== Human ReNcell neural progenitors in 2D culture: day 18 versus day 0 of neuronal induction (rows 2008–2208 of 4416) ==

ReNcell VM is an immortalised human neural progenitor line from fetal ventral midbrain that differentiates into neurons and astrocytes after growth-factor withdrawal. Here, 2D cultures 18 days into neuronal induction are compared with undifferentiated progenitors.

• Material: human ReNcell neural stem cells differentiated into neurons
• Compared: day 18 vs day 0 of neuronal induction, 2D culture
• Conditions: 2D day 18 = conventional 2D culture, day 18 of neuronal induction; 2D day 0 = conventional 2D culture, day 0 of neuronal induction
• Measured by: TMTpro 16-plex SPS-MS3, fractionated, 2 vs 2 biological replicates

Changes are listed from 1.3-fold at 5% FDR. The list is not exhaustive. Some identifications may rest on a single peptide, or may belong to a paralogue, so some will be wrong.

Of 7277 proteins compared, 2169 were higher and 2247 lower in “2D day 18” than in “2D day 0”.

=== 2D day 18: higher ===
Gene name,Description,Factor,Consistent replicates
NAT8L,N-acetylaspartate synthetase,1.9-fold,2/2
CAT,Catalase,1.9-fold,2/2
GNPTG,N-acetylglucosamine-1-phosphotransferase subunit gamma,1.9-fold,2/2
HDGFL3,Hepatoma-derived growth factor-related protein 3,1.9-fold,2/2
MAVS,Mitochondrial antiviral-signaling protein,1.9-fold,2/2
PLXNC1,Plexin-C1,1.9-fold,2/2
GDE1,Glycerophosphodiester phosphodiesterase 1,1.9-fold,2/2
RALGAPA1,Ral GTPase-activating protein subunit alpha-1,1.9-fold,2/2
VPS26C,Vacuolar protein sorting-associated protein 26C,1.9-fold,2/2
ABTB2,Ankyrin repeat and BTB/POZ domain-containing protein 2,1.9-fold,2/2
C1orf21,Uncharacterized protein C1orf21,1.9-fold,2/2
KDM6B,Lysine-specific demethylase 6B,1.9-fold,2/2
PKD2,Polycystin-2,1.9-fold,2/2
ERMP1,Endoplasmic reticulum metallopeptidase 1,1.9-fold,2/2
SNX8,Sorting nexin-8,1.9-fold,2/2
NUDT16,U8 snoRNA-decapping enzyme,1.9-fold,2/2
AK3,"GTP:AMP phosphotransferase AK3, mitochondrial",1.9-fold,2/2
ACVR2B,Activin receptor type-2B,1.9-fold,2/2
FDXR,"NADPH:adrenodoxin oxidoreductase, mitochondrial",1.9-fold,2/2
RPS6KC1,Ribosomal protein S6 kinase delta-1,1.9-fold,2/2
DDT,D-dopachrome decarboxylase,1.9-fold,2/2
TRIM3,Tripartite motif-containing protein 3,1.9-fold,2/2
SEMA3A,Semaphorin-3A,1.9-fold,2/2
PLAAT3,Phospholipase A and acyltransferase 3,1.9-fold,2/2
BTN3A3,Butyrophilin subfamily 3 member A3,1.9-fold,2/2
SCAMP4,Secretory carrier-associated membrane protein 4,1.9-fold,2/2
AGPAT4,1-acyl-sn-glycerol-3-phosphate acyltransferase delta,1.9-fold,2/2
SH3BGRL2,SH3 domain-binding glutamic acid-rich-like protein 2,1.9-fold,2/2
TNFRSF11B,Tumor necrosis factor receptor superfamily member 11B,1.9-fold,2/2
SNX3,Sorting nexin-3,1.9-fold,2/2
CAP2,Adenylyl cyclase-associated protein 2,1.9-fold,2/2
PAM16,Mitochondrial import inner membrane translocase subunit TIM16,1.9-fold,2/2
WDR13,WD repeat-containing protein 13,1.9-fold,2/2
ASPM,Abnormal spindle-like microcephaly-associated protein,1.9-fold,2/2
KIF3B,Kinesin-like protein KIF3B,1.9-fold,2/2
DOCK4,Dedicator of cytokinesis protein 4,1.9-fold,2/2
RAB28,Ras-related protein Rab-28,1.9-fold,2/2
DHRS4,Dehydrogenase/reductase SDR family member 4,1.9-fold,2/2
RBBP9,Serine hydrolase RBBP9,1.9-fold,2/2
CTSD,Cathepsin D,1.9-fold,2/2
SGPL1,Sphingosine-1-phosphate lyase 1,1.9-fold,2/2
CAPZA2,F-actin-capping protein subunit alpha-2,1.9-fold,2/2
NQO2,Ribosyldihydronicotinamide dehydrogenase [quinone],1.9-fold,2/2
NCEH1,Neutral cholesterol ester hydrolase 1,1.9-fold,2/2
CNDP2,Cytosolic non-specific dipeptidase,1.9-fold,2/2
TOM1,Target of Myb1 membrane trafficking protein,1.9-fold,2/2
GPRC5B,G-protein coupled receptor family C group 5 member B,1.9-fold,2/2
SELENOW,Selenoprotein W,1.9-fold,2/2
WDR37,WD repeat-containing protein 37,1.9-fold,2/2
GLTP,Glycolipid transfer protein,1.9-fold,2/2
GCDH,"Glutaryl-CoA dehydrogenase, mitochondrial",1.9-fold,2/2
RAB31,Ras-related protein Rab-31,1.9-fold,2/2
FYN,Tyrosine-protein kinase Fyn,1.9-fold,2/2
ALDH3A2,Aldehyde dehydrogenase family 3 member A2,1.9-fold,2/2
WDR47,WD repeat-containing protein 47,1.9-fold,2/2
STX4,Syntaxin-4,1.9-fold,2/2
ENO2,Gamma-enolase,1.9-fold,2/2
NPAS3,Neuronal PAS domain-containing protein 3,1.9-fold,2/2
GABARAPL2,Gamma-aminobutyric acid receptor-associated protein-like 2,1.9-fold,2/2
ABCB7,"Iron-sulfur clusters transporter ABCB7, mitochondrial",1.9-fold,2/2
ADGRG1,Adhesion G-protein coupled receptor G1,1.9-fold,2/2
EPB41L5,Band 4.1-like protein 5,1.9-fold,2/2
ACTMAP,Actin maturation protease,1.9-fold,2/2
MT-ATP8,ATP synthase F(0) complex subunit 8,1.9-fold,2/2
TUBB2B,Tubulin beta-2B chain,1.9-fold,2/2
GLUD2,"Glutamate dehydrogenase 2, mitochondrial",1.9-fold,2/2
SBF1,Myotubularin-related protein 5,1.9-fold,2/2
MAPK3,Mitogen-activated protein kinase 3,1.9-fold,2/2
CYHR1,Cysteine and histidine-rich protein 1,1.9-fold,2/2
PLIN3,Perilipin-3,1.9-fold,2/2
NOL3,Nucleolar protein 3,1.9-fold,2/2
TARS3,"Threonine--tRNA ligase 2, cytoplasmic",1.9-fold,2/2
COQ6,"Ubiquinone biosynthesis monooxygenase COQ6, mitochondrial",1.9-fold,2/2
GAREM2,GRB2-associated and regulator of MAPK protein 2,1.9-fold,2/2
ABCD3,ATP-binding cassette sub-family D member 3,1.9-fold,2/2
SPARC,SPARC,1.9-fold,2/2
MPC2,Mitochondrial pyruvate carrier 2,1.9-fold,2/2
CCDC91,Coiled-coil domain-containing protein 91,1.9-fold,2/2
APOL2,Apolipoprotein L2,1.9-fold,2/2
RAPGEF2,Rap guanine nucleotide exchange factor 2,1.9-fold,2/2
ITSN1,Intersectin-1,1.9-fold,2/2
JAM2,Junctional adhesion molecule B,1.9-fold,2/2
C8orf82,UPF0598 protein C8orf82,1.9-fold,2/2
CNP,"2',3'-cyclic-nucleotide 3'-phosphodiesterase",1.9-fold,2/2
TAPBP,Tapasin,1.9-fold,2/2
RHOC,Rho-related GTP-binding protein RhoC,1.9-fold,2/2
ROGDI,Protein rogdi homolog,1.9-fold,2/2
BORCS5,BLOC-1-related complex subunit 5,1.9-fold,2/2
TBC1D16,TBC1 domain family member 16,1.9-fold,2/2
DENND2B,DENN domain-containing protein 2B,1.9-fold,2/2
BCAP29,B-cell receptor-associated protein 29,1.9-fold,2/2
DIP2C,Disco-interacting protein 2 homolog C,1.9-fold,2/2
SPTBN2,"Spectrin beta chain, non-erythrocytic 2",1.9-fold,2/2
TM7SF2,Delta(14)-sterol reductase TM7SF2,1.9-fold,2/2
ITM2C,Integral membrane protein 2C,1.9-fold,2/2
SFXN3,Sideroflexin-3,1.9-fold,2/2
MTCL3,Microtubule cross-linking factor 3,1.9-fold,2/2
MMAA,"Methylmalonic aciduria type A protein, mitochondrial",1.9-fold,2/2
PC,"Pyruvate carboxylase, mitochondrial",1.9-fold,2/2
HDAC5,Histone deacetylase 5,1.9-fold,2/2

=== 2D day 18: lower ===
Gene,Protein,Factor,Consistent replicates
CHCHD5,Coiled-coil-helix-coiled-coil-helix domain-containing protein 5,1.8-fold,2/2
SMN1,Survival motor neuron protein,1.8-fold,2/2
EEF1B2,Elongation factor 1-beta,1.8-fold,2/2
SF3B4,Splicing factor 3B subunit 4,1.8-fold,2/2
POLR3B,DNA-directed RNA polymerase III subunit RPC2,1.8-fold,2/2
DCTPP1,dCTP pyrophosphatase 1,1.8-fold,2/2
RAD21,Double-strand-break repair protein rad21 homolog,1.8-fold,2/2
TAF10,Transcription initiation factor TFIID subunit 10,1.8-fold,2/2
HNRNPA0,Heterogeneous nuclear ribonucleoprotein A0,1.8-fold,2/2
GTF3C3,General transcription factor 3C polypeptide 3,1.8-fold,2/2
EIF4E2,Eukaryotic translation initiation factor 4E type 2,1.8-fold,2/2
NCOR2,Nuclear receptor corepressor 2,1.8-fold,2/2
POLR1F,DNA-directed RNA polymerase I subunit RPA43,1.8-fold,2/2
CFH,Complement factor H,1.8-fold,2/2
NAA50,N-alpha-acetyltransferase 50,1.8-fold,2/2
PHF12,PHD finger protein 12,1.8-fold,2/2
CDC123,Translation initiation factor eIF2 assembly protein,1.8-fold,2/2
CNOT6,CCR4-NOT transcription complex subunit 6,1.8-fold,2/2
RRP15,RRP15-like protein,1.8-fold,2/2
POLR3D,DNA-directed RNA polymerase III subunit RPC4,1.8-fold,2/2
WWP2,NEDD4-like E3 ubiquitin-protein ligase WWP2,1.8-fold,2/2
HTATIP2,Protein HTATIP2,1.8-fold,2/2
STAG2,Cohesin subunit SA-2,1.8-fold,2/2
MBNL1,Muscleblind-like protein 1,1.8-fold,2/2
HDAC3,Histone deacetylase 3,1.8-fold,2/2
GNL3,Guanine nucleotide-binding protein-like 3,1.8-fold,2/2
INTS14,Integrator complex subunit 14,1.8-fold,2/2
ZBTB11,Zinc finger and BTB domain-containing protein 11,1.8-fold,2/2
ATP11C,Phospholipid-transporting ATPase IG,1.8-fold,2/2
KHDC4,KH homology domain-containing protein 4,1.8-fold,2/2
CPSF4,Cleavage and polyadenylation specificity factor subunit 4,1.8-fold,2/2
ZNF219,Zinc finger protein 219,1.8-fold,2/2
MSL1,Male-specific lethal 1 homolog,1.8-fold,2/2
URB2,Unhealthy ribosome biogenesis protein 2 homolog,1.8-fold,2/2
TRIM28,Transcription intermediary factor 1-beta,1.8-fold,2/2
XAB2,Pre-mRNA-splicing factor SYF1,1.8-fold,2/2
BCAT1,"Branched-chain-amino-acid aminotransferase, cytosolic",1.8-fold,2/2
PCF11,Pre-mRNA cleavage complex 2 protein Pcf11,1.8-fold,2/2
RRP1,Ribosomal RNA processing protein 1 homolog A,1.8-fold,2/2
PANX1,Pannexin-1,1.8-fold,2/2
NUP85,Nuclear pore complex protein Nup85,1.8-fold,2/2
DENND11,DENN domain-containing protein 11,1.8-fold,2/2
MRPL42,Large ribosomal subunit protein mL42,1.8-fold,2/2
PPHLN1,Periphilin-1,1.8-fold,2/2
GGNBP2,Gametogenetin-binding protein 2,1.8-fold,2/2
ARID4B,AT-rich interactive domain-containing protein 4B,1.8-fold,2/2
DGCR8,Microprocessor complex subunit DGCR8,1.8-fold,2/2
ZCCHC10,Zinc finger CCHC domain-containing protein 10,1.8-fold,2/2
CHORDC1,Cysteine and histidine-rich domain-containing protein 1,1.8-fold,2/2
CTC1,CST complex subunit CTC1,1.8-fold,2/2
RBM7,RNA-binding protein 7,1.8-fold,2/2
TENT4B,Terminal nucleotidyltransferase 4B,1.8-fold,2/2
NUP54,Nucleoporin p54,1.8-fold,2/2
SDHAF3,"Succinate dehydrogenase assembly factor 3, mitochondrial",1.8-fold,2/2
BPTF,Nucleosome-remodeling factor subunit BPTF,1.8-fold,2/2
CLMN,Calmin,1.8-fold,2/2
NRDC,Nardilysin,1.8-fold,2/2
ZMAT2,Zinc finger matrin-type protein 2,1.8-fold,2/2
SMARCD1,SWI/SNF-related matrix-associated actin-dependent regulator of chromatin subfamily D member 1,1.8-fold,2/2
DPH2,2-(3-amino-3-carboxypropyl)histidine synthase subunit 2,1.8-fold,2/2
ERCC5,DNA excision repair protein ERCC-5,1.8-fold,2/2
NOL8,Nucleolar protein 8,1.8-fold,2/2
CWC22,Pre-mRNA-splicing factor CWC22 homolog,1.8-fold,2/2
XRCC1,DNA repair protein XRCC1,1.8-fold,2/2
MRPL19,Large ribosomal subunit protein bL19m,1.8-fold,2/2
KAT6A,Histone acetyltransferase KAT6A,1.8-fold,2/2
GIGYF2,GRB10-interacting GYF protein 2,1.8-fold,2/2
NUP153,Nuclear pore complex protein Nup153,1.8-fold,2/2
PRPF8,Pre-mRNA-processing-splicing factor 8,1.8-fold,2/2
TBL1XR1,F-box-like/WD repeat-containing protein TBL1XR1,1.8-fold,2/2
LRRC41,Leucine-rich repeat-containing protein 41,1.8-fold,2/2
TRABD,TraB domain-containing protein,1.8-fold,2/2
INTS15,Integrator complex subunit 15,1.8-fold,2/2
TMSB10,Thymosin beta-10,1.8-fold,2/2
TFPT,TCF3 fusion partner,1.8-fold,2/2
ZBTB33,Transcriptional regulator Kaiso,1.8-fold,2/2
SF3A1,Splicing factor 3A subunit 1,1.8-fold,2/2
MALSU1,Mitochondrial assembly of ribosomal large subunit protein 1,1.8-fold,2/2
PPM1G,Protein phosphatase 1G,1.8-fold,2/2
EIF3B,Eukaryotic translation initiation factor 3 subunit B,1.8-fold,2/2
ARGLU1,Arginine and glutamate-rich protein 1,1.8-fold,2/2
CSTF2T,Cleavage stimulation factor subunit 2 tau variant,1.8-fold,2/2
TLK2,Serine/threonine-protein kinase tousled-like 2,1.8-fold,2/2
UBN1,Ubinuclein-1,1.8-fold,2/2
CCNL1,Cyclin-L1,1.8-fold,2/2
SFRP1,Secreted frizzled-related protein 1,1.8-fold,2/2
FKBP4,Peptidyl-prolyl cis-trans isomerase FKBP4,1.8-fold,2/2
MAD2L2,Mitotic spindle assembly checkpoint protein MAD2B,1.8-fold,2/2
MAN2A1,Alpha-mannosidase 2,1.8-fold,2/2
ZMYM3,Zinc finger MYM-type protein 3,1.8-fold,2/2
TTC4,Tetratricopeptide repeat protein 4,1.8-fold,2/2
NDUFAF3,NADH dehydrogenase [ubiquinone] 1 alpha subcomplex assembly factor 3,1.8-fold,2/2
ZCCHC7,Zinc finger CCHC domain-containing protein 7,1.8-fold,2/2
EIF2A,Eukaryotic translation initiation factor 2A,1.8-fold,2/2
C9orf78,Splicing factor C9orf78,1.8-fold,2/2
MCM3AP,Germinal-center associated nuclear protein,1.8-fold,2/2
TM9SF1,Transmembrane 9 superfamily member 1,1.8-fold,2/2
IBTK,Inhibitor of Bruton tyrosine kinase,1.8-fold,2/2
INTS11,Integrator complex subunit 11,1.8-fold,2/2
XPO5,Exportin-5,1.8-fold,2/2
SPEN,Msx2-interacting protein,1.8-fold,2/2